== Polar metabolites in raw yellow soybeans (Glycine max) ==

Dry yellow soybeans from grocery stores were freeze-dried and ground to a powder without cooking. Water-soluble compounds were measured by reversed-phase liquid chromatography–mass spectrometry in positive ion mode.

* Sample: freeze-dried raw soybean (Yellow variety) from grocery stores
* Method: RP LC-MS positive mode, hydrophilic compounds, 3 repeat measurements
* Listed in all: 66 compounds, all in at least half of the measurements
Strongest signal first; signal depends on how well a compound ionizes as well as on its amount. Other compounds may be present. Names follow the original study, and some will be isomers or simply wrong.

Choline; Arginine; Glycerophosphocholine; Trigonelline; Tryptophan; Aspartic acid; gamma-Glutamylphenylalanine; Alanine; N-Methyl-GABA; Adenosine; Proline; gamma-Glutamyltyrosine; Phosphate; Methionine; Nicotianamine; beta-Alanine.
Citrulline; Hercynine (tentative); N-Acetylglutamic acid; Hydroxyproline; N-Monomethylarginine; 4-Guanidinobutanoic acid; Glycerophosphoethanolamine; N,N,N-Trimethyl-alanylproline betaine; Carboxyethyl-GABA; Argininic acid (tentative); Glycine; Nicotinic acid; Glucosaminic acid; N-Acetylarginine; Nicotinic acid riboside; Methionine sulfoxide.
Cytosine; gamma-Glutamylhistidine; Glutamic acid gamma-methyl ester; Pyridoxine; N,N-Dimethylalanine; 2-Hydroxyglutaric acid; 5-Aminovaleric acid; beta-Guanidinopropionic acid; gamma-Glutamyltryptophan; Glycerol 3-phosphate; Hydroxymethylpyrimidine; N-Acetylhistidine; N-Acetylserine; 2-Pyrrolidinone; Imidazolelactic acid; N-Carbamoylputrescine.
Nicotinamide; Methionine sulfone; Agmatine; N-Acetylasparagine; Ergothioneine; Oxindolylalanine; Glycerophosphoserine (tentative); gamma-Glutamylalanine; Imidazoleacetic acid; Indole-3-carboxaldehyde; N-Acetyl-1-methylhistidine (tentative); Thiamine; N-alpha-Acetylornithine; Kynurenine; Cysteinesulfinic acid; 3-Amino-2-piperidone.
2-Aminoheptanoic acid: found in 2 of 3; Ethanolamine: found in 2 of 3.

Choline, glycerophosphocholine and trigonelline rank near the top; trigonelline, a methylated derivative of nicotinic acid, is well known to accumulate in legume seeds. Several gamma-glutamyl dipeptides are also detected, a class of compounds reported from legume seeds.